== TLR9 agonist versus untreated mouse bone marrow-derived macrophages: lipid species ==

Mouse bone marrow-derived macrophages were stimulated for 48 h with a TLR9 agonist or given only a media change. TLR9 recognises unmethylated CpG DNA in endosomes and signals through MyD88.

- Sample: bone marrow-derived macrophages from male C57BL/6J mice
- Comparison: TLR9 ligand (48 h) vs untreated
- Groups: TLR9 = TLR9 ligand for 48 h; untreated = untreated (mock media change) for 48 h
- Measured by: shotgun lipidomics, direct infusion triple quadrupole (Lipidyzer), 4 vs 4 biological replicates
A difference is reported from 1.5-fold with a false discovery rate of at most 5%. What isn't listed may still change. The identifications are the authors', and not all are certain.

Of 528 compounds compared, 361 were higher and 42 lower in “TLR9” than in “untreated”.

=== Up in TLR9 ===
molecule,fold change,replicates agreeing
TG 14:0_32:1,23×,4/4
PE 16:0/16:1,23×,4/4
TG 16:0_30:0,20×,4/4
TG 14:0_32:0,19×,4/4
TG 16:0_31:0,18×,4/4
TG 16:1_32:1,16×,4/4
TG 16:0_32:1,16×,4/4
TG 16:1_30:0,15×,4/4
PE O-16:0/16:1,15×,4/4
PE P-16:0/16:1,15×,4/4
TG 14:0_34:1,15×,4/4
TG 16:0_32:2,15×,4/4
TG 18:1_30:0,15×,4/4
DG 14:0_16:0,15×,4/4
TG 16:1_32:0,15×,4/4
PC 14:0/14:0,13×,4/4
TG 14:0_34:2,13×,4/4
TG 18:1_30:1,13×,4/4
TG 18:1_31:0,13×,4/4
DG 16:1_18:1,12×,4/4
TG 18:1_32:1,11×,4/4
TG 14:0_34:0,11×,4/4
TG 16:1_34:2,11×,4/4
TG 20:1_32:1,11×,4/4
DG 16:0_16:1,11×,4/4
PE 18:1/16:1,11×,4/4
TG 18:1_31:1,11×,4/4
TG 16:0_33:1,11×,4/4
DG 14:0_18:1,10×,4/4
TG 16:0_32:0,10×,4/4
TG 18:0_30:0,10×,4/4
TG 16:1_34:1,10×,4/4
TG 20:1_30:0,9.9×,4/4
TG 18:1_29:0,9.8×,4/4
PE O-18:0/16:1,9.5×,4/4
TG 16:0_34:2,9.4×,4/4
HexCer 18:1;O2/16:0,9.2×,4/4
HexCer with a 26:1 acyl chain,9×,4/4
TG 15:0_32:0,9×,4/4
TG 15:0_34:1,9×,4/4
DG 16:1_18:0,8.9×,4/4
PE 14:0/18:1,8.9×,4/4
TG 16:0_33:2,8.8×,4/4
TG 18:0_31:0,8.7×,4/4
PE P-18:1/16:1,8.7×,4/4
TG 14:0_36:2,8.7×,4/4
TG 16:0_33:0,8.6×,4/4
HexCer with a 26:0 acyl chain,8.5×,4/4
PE 18:0/16:1,8.4×,4/4
PE O-16:0/16:0,8.4×,4/4
TG 18:1_32:2,8.3×,4/4
DG 16:0_16:0,8.3×,4/4
PC 14:0/16:1,8.1×,4/4
TG 20:1_32:0,7.9×,4/4
DG 18:1_18:1,7.8×,4/4
PE 16:0/18:2,7.7×,4/4
DG 16:0_18:1,7.5×,4/4
PE P-18:0/16:1,7.5×,4/4
PE O-16:0/18:1,7.5×,4/4
Cer 18:1;O2/26:1,7.3×,4/4
TG 17:0_32:1,7.2×,4/4
TG 16:1_31:0,7.1×,4/4
TG 14:0_36:1,7×,4/4
TG 16:0_34:1,6.9×,4/4
TG 18:1_32:0,6.9×,4/4
TG 18:0_32:1,6.9×,4/4
PE P-14:0/18:1,6.8×,4/4
TG 14:0_35:1,6.8×,4/4
PC 14:0/18:1,6.7×,4/4
PC 18:1/16:1,6.7×,4/4
PE 16:0/18:1,6.6×,4/4
DG 18:0_18:1,6.6×,4/4
TG 12:0_34:1,6.6×,4/4
TG 16:1_36:2,6.6×,4/4
TG 16:1_33:1,6.5×,4/4
PE P-16:0/18:2,6.5×,4/4
PC 16:0/16:1,6.4×,4/4
PE 18:1/14:1,6.3×,4/4
PE O-16:0/18:2,6.3×,4/4
TG 16:1_34:0,6.3×,4/4
PC 15:0/16:1,6.2×,4/4
TG 18:1_34:2,6.1×,4/4
TG 15:0_36:2,6.1×,4/4
TG 16:1_33:0,6×,4/4
HexCer with a 22:1 acyl chain,6×,4/4
PE 18:1/18:2,6×,4/4
HexCer with a 24:1 acyl chain,6×,4/4
PE P-16:1/18:1,5.9×,4/4
DG 18:1_20:1,5.8×,4/4
PC 18:0/16:1,5.7×,4/4
TG 14:0_36:0,5.6×,4/4
TG 15:0_34:0,5.6×,4/4
Hex2Cer 16:0,5.5×,4/4
PE P-16:0/18:1,5.4×,4/4
TG 18:1_33:1,5.4×,4/4
PC 17:0/16:1,5.3×,4/4
PE 18:1/18:1,5.3×,4/4
PE 18:2/16:1,5.3×,4/4
TG 18:1_33:0,5.3×,4/4
TG 17:0_32:0,5.2×,4/4
TG 16:0_34:0,5.1×,4/4
HexCer with a 24:0 acyl chain,5.1×,4/4
PE P-16:0/18:0,5.1×,4/4
TG 16:1_36:1,5.1×,4/4
TG 16:1_35:1,5.1×,4/4
TG 20:0_34:1,5×,4/4
PE 16:0/20:3,5×,4/4
PE O-16:0/20:1,5×,4/4
PE P-18:1/18:2,5×,4/4
TG 18:1_34:1,4.9×,4/4
TG 20:1_34:2,4.9×,4/4
TG 18:0_33:1,4.9×,4/4
TG 16:0_35:1,4.8×,4/4
PC 16:0/14:0,4.8×,4/4
TG 18:0_32:0,4.8×,4/4
TG 16:0_36:2,4.8×,4/4
PE 16:0/16:0,4.7×,4/4
TG 20:1_34:1,4.7×,4/4
PE 16:0/20:4,4.6×,4/4
PE 18:0/16:0,4.6×,4/4
TG 12:0_36:2,4.6×,4/4
TG 16:0_35:0,4.6×,4/4
TG 16:1_35:2,4.6×,4/4
LPE 16:0,4.5×,4/4
TG 16:0_38:1,4.5×,4/4
DG 16:0_18:0,4.4×,3/3
TG 15:0_36:1,4.4×,4/4
TG 17:0_34:1,4.3×,4/4
TG 16:0_40:1,4.3×,4/4
TG 16:0_36:7,4.3×,4/4
PC 18:0/14:0,4.2×,4/4
TG 14:1_34:1,4.2×,4/4
TG 18:0_33:0,4.1×,4/4
PE P-18:1/18:1,4.1×,4/4
PE 14:0/20:4,4×,4/4
TG 16:0_36:1,4×,4/4
TG 16:0_38:2,4×,4/4
TG 16:0_35:2,4×,4/4
PE 15:0/18:1,4×,4/4
Hex2Cer 24:1,4×,4/4
DG 18:1_22:4,3.9×,4/4
PE 16:0/20:1,3.9×,4/4
PC 16:0/18:1,3.9×,4/4
PE O-18:0/18:1,3.9×,4/4
TG 16:1_38:2,3.9×,4/4
LPE 16:1,3.9×,4/4
PC 20:0/18:1,3.9×,4/4
PE P-18:0/18:0,3.8×,4/4
PC 16:0/20:1,3.8×,4/4
TG 18:0_34:2,3.8×,4/4
LPE 18:2,3.8×,4/4
PC 14:0/18:2,3.8×,4/4
PE P-18:0/18:1,3.7×,4/4
PE P-18:0/18:2,3.7×,4/4
DG 18:1_20:2,3.7×,4/4
TG 17:0_34:0,3.7×,4/4
HexCer with a 22:0 acyl chain,3.7×,4/4
TG 12:0_36:4,3.6×,4/4
PE 17:0/18:1,3.6×,4/4
TG 16:1_36:0,3.6×,4/4
TG 16:0_38:0,3.6×,4/4
PE 18:1/20:1,3.6×,4/4
PE O-18:0/18:2,3.6×,4/4
TG 16:0_37:1,3.6×,4/4
PE 16:0/14:0,3.5×,4/4
TG 20:1_34:0,3.5×,4/4
PE 18:0/18:3,3.5×,4/4
TG 16:0_36:0,3.4×,4/4
PC 18:1/20:1,3.4×,4/4
TG 18:1_34:0,3.4×,4/4
PE 16:0/20:2,3.4×,4/4
PE P-16:0/18:3,3.4×,4/4
Cer 18:1;O2/22:1,3.4×,4/4
Cer 18:1;O2/16:0,3.4×,4/4
TG 18:2_32:0,3.3×,4/4
DG 16:0_18:2,3.3×,4/4
PE P-16:0/16:0,3.3×,4/4
TG 18:0_34:1,3.3×,4/4
PE O-16:0/20:2,3.3×,4/4
TG 16:0_40:2,3.2×,4/4
Cer 18:0;O2/16:0,3.2×,4/4
LPE 18:1,3.2×,4/4
Cer 18:1;O2/24:0,3.2×,4/4
PE 18:0/14:0,3.2×,4/4
TG 16:0_34:3,3.2×,4/4
PE 16:0/22:4,3.2×,4/4
DG 18:1_18:2,3.2×,4/4
HexCer 18:1;O2/18:0,3.2×,4/4
PE P-18:1/18:3,3.2×,4/4
PC 16:0/18:3,3.2×,4/4
PC 15:0/18:1,3.2×,4/4
PE 18:0/18:2,3.2×,4/4
PE P-16:0/20:1,3.1×,4/4
PE 18:1/20:3,3.1×,4/4
PC 18:2/16:1,3.1×,4/4
HexCer 18:1;O2/20:0,3.1×,4/4
TG 16:0_37:2,3.1×,4/4
PE P-18:1/18:0,3×,4/4
PE 18:1/20:4,3×,4/4
DG 16:0_20:4,3×,4/4
TG 17:0_36:1,3×,4/4
TG 18:1_35:0,2.9×,4/4
PE 18:0/18:1,2.9×,4/4
TG 18:1_40:1,2.9×,4/4
TG 18:1_35:1,2.9×,4/4
Cer 18:0;O2/24:0,2.9×,4/4
TG 18:1_36:2,2.8×,4/4
TG 17:0_36:2,2.8×,4/4
PE O-18:0/16:0,2.7×,4/4
PE O-16:0/22:1,2.7×,4/4
PE O-18:0/18:0,2.7×,4/4
TG 17:0_30:0,2.7×,4/4
TG 18:2_34:1,2.7×,4/4
PC 16:0/18:2,2.7×,4/4
PE 16:0/22:6,2.7×,4/4
Cer 18:0;O2/22:0,2.7×,4/4
TG 20:4_32:1,2.7×,2/2
Hex2Cer 24:0,2.7×,4/4
PE 18:2/18:2,2.6×,4/4
PE P-18:0/16:0,2.6×,4/4
TG 12:0_36:1,2.6×,4/4
Cer 18:1;O2/22:0,2.6×,4/4
TG 20:1_36:2,2.6×,4/4
PC 17:0/18:1,2.6×,4/4
PC 18:0/18:1,2.5×,4/4
TG 18:0_35:1,2.5×,4/4
SM 18:1;O2/14:0,2.5×,4/4
DG 18:0_18:2,2.5×,4/4
TG 18:1_34:3,2.5×,4/4
TG 18:0_34:0,2.5×,4/4
TG 20:1_36:1,2.5×,4/4
PE P-16:0/20:2,2.4×,4/4
PE P-18:1/20:1,2.4×,4/4
PC 18:1/18:1,2.4×,4/4
Cer 18:1;O2/20:0,2.4×,4/4
PE 18:1/22:6,2.4×,4/4
PE 18:0/17:0,2.4×,4/4
PE 18:1/20:2,2.4×,4/4
TG 18:1_36:1,2.4×,4/4
PE 17:0/20:4,2.4×,4/4
PE 18:0/15:0,2.3×,4/4
PE 18:1/22:4,2.3×,4/4
TG 22:5_36:4,2.3×,4/4
PE O-18:0/20:1,2.3×,4/4
TG 16:0_36:4,2.3×,4/4
TG 18:1_40:2,2.3×,4/4
Cer 18:1;O2/18:0,2.3×,4/4
PE P-18:1/20:2,2.3×,4/4
TG 16:1_36:3,2.2×,2/2
Cer 18:1;O2/24:1,2.2×,4/4
DG 18:1_20:4,2.2×,4/4
TG 18:1_38:2,2.2×,4/4
TG 16:0_36:3,2.2×,4/4
TG 18:1_37:1,2.2×,4/4
TG 18:1_38:0,2.1×,4/4
TG 18:0_36:0,2.1×,4/4
TG 12:0_24:0,2.1×,4/4
PE P-18:0/18:3,2.1×,4/4
PC 18:0/20:1,2.1×,4/4
PE O-16:0/20:3,2×,4/4
TG 20:2_32:0,2×,4/4
Cer 18:0;O2/24:1,2×,4/4
TG 18:1_36:0,2×,4/4
PE P-16:0/20:3,2×,4/4
PE P-16:0/22:1,2×,4/4
TG 20:0_36:2,2×,4/4
PE P-18:1/16:0,2×,4/4
PC 16:0/20:2,2×,4/4
PE 18:1/22:1,2×,4/4
PC 16:0/18:0,2×,4/4
SM 18:1;O2/26:1,2×,4/4
SM 18:1;O2/26:0,1.9×,4/4
TG 18:1_37:2,1.9×,4/4
LPC 16:1,1.9×,4/4
PE P-18:0/20:1,1.9×,4/4
LPE 17:0,1.9×,4/4
PC 18:0/18:0,1.9×,4/4
SM 18:1;O2/16:0,1.9×,4/4
LPE 20:2,1.8×,4/4
TG 14:1_36:1,1.8×,4/4
TG 20:4_32:0,1.8×,4/4
PE 18:0/20:1,1.8×,4/4
TG 18:0_34:3,1.8×,2/2
DG 18:0_22:6,1.8×,4/4
PE 18:0/18:0,1.8×,4/4
PE O-18:0/20:2,1.8×,4/4
PC 16:0/20:5,1.8×,4/4
TG 18:2_34:0,1.8×,4/4
DG 20:0_20:0,1.8×,3/3
CE 14:0,1.7×,4/4
TG 18:0_36:1,1.7×,4/4
TG 20:3_32:0,1.7×,4/4
PE P-18:1/20:3,1.7×,4/4
PE O-16:0/22:6,1.7×,4/4
TG 18:0_36:2,1.6×,4/4
SM 18:1;O2/20:0,1.6×,4/4
LPE 20:1,1.6×,4/4
PE P-18:0/20:2,1.6×,4/4
CE 15:0,1.6×,3/3
LPC 16:0,1.6×,4/4
CE 18:2,1.6×,4/4
PE 18:2/20:3,1.6×,4/4
PE 18:0/22:4,1.6×,4/4
TG 20:2_34:1,1.6×,4/4
PC 16:0/22:6,1.6×,4/4
PE 18:0/20:3,1.5×,4/4
TG 18:1_36:3,1.5×,4/4
PE 18:0/20:4,1.5×,4/4
PE 18:0/22:6,1.5×,4/4
PE P-18:1/22:1,1.5×,4/4
PC 18:1/18:2,1.5×,4/4

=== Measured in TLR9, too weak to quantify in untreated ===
compound,replicates detected
PC 16:0/14:1,4/4
PC 18:1/14:1,4/4
PE 17:0/16:1,4/4
PC 14:0/20:1,4/4
PC 16:0/12:0,4/4
PE 16:0/17:0,4/4
PC 20:0/16:1,4/4
PC 18:0/14:1,4/4
PE 16:0/15:0,4/4
PC 14:0/20:2,4/4
PE 18:0/14:1,4/4
PE 17:0/22:5,4/4
PE 17:0/18:2,4/4
PE 15:0/16:1,4/4
PE O-16:0/18:0,4/4
PE P-16:0/14:1,4/4
DG 14:0_16:1,4/4
PE 18:2/14:1,4/4
PE 16:0/14:1,4/4
PE 14:0/18:2,4/4
PE 16:0/18:3,4/4
TG 14:0_30:0,4/4
TG 14:0_33:1,4/4
PE P-18:1/14:1,4/4
DG 16:1_16:1,4/4
PE 16:0/22:1,4/4
DG 18:2_22:4,4/4
DG 14:0_14:0,4/4
PE 14:0/20:3,4/4
PE P-18:0/14:1,4/4
PE 16:0/22:2,4/4
DG 15:0_18:1,4/4
TG 14:0_31:0,4/4
PE 14:0/20:1,4/4
TG 14:0_33:0,4/4
TG 16:0_29:0,4/4
TG 16:0_28:0,4/4
TG 12:0_34:2,4/4
Cer 18:1;O2/14:0,4/4
HexCer 18:1;O2/14:0,4/4
TG 18:1_28:0,4/4
TG 15:0_32:1,4/4
TG 18:0_30:1,4/4
TG 12:0_32:1,4/4
PE 14:0/14:0,4/4
TG 16:1_30:1,4/4
TG 15:0_34:2,4/4
TG 18:0_28:0,4/4
TG 15:0_30:0,4/4
TG 12:0_36:3,4/4

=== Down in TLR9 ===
metabolite,fold change,replicates agreeing
CE 22:5,4.7×,3/3
CE 20:3,3.8×,4/4
TG 18:0_38:4,2.9×,4/4
TG 18:1_40:5,2.8×,3/3
TG 20:4_36:0,2.8×,3/3
TG 20:3_36:1,2.6×,3/3
PC 18:0/20:4,2.5×,4/4
TG 22:5_36:1,2.5×,3/3
CE 20:1,2.4×,3/3
TG 22:5_34:0,2.4×,2/2
TG 18:0_38:3,2.3×,3/3
TG 20:4_36:1,2.3×,4/4
TG 18:0_38:5,2.3×,4/4
TG 18:1_38:4,2.2×,4/4
PC 18:0/20:3,2.1×,4/4
TG 22:6_36:1,2×,3/3
TG 16:0_40:4,2×,2/2
PC 18:2/20:4,1.9×,3/3
FA 22:6,1.9×,4/4
TG 20:3_34:0,1.8×,3/3
FA 22:4,1.8×,4/4
PC 18:1/20:3,1.8×,4/4
PC 18:1/20:4,1.8×,4/4
TG 16:0_40:5,1.7×,4/4
TG 22:5_36:2,1.7×,2/2
FA 22:5,1.7×,4/4
TG 16:0_40:6,1.6×,4/4
TG 22:4_34:1,1.5×,3/3

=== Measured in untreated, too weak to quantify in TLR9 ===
name,replicates detected
PC 18:2/20:3,4/4
CE 22:4,4/4
LPC 20:4,4/4
CE 24:1,4/4
TG 20:5_36:2,4/4
TG 18:0_40:6,4/4
TG 22:6_34:0,4/4
TG 22:4_34:0,4/4
TG 20:3_36:2,4/4
CE 22:1,4/4
TG 18:1_38:6,4/4
TG 20:4_38:4,4/4
TG 18:0_38:6,4/4
TG 20:5_36:1,4/4

PE 16:0/16:1, triacylglycerols and diacylglycerols built from myristate, palmitate and palmitoleate rise about 10- to 23-fold. Several PC and PE species with 12:0, 14:1 or 17:0 chains appear only after stimulation. Polyunsaturated cholesteryl esters, triacylglycerols and PC fall about 1.5- to fivefold, and several were not detected after TLR9 stimulation.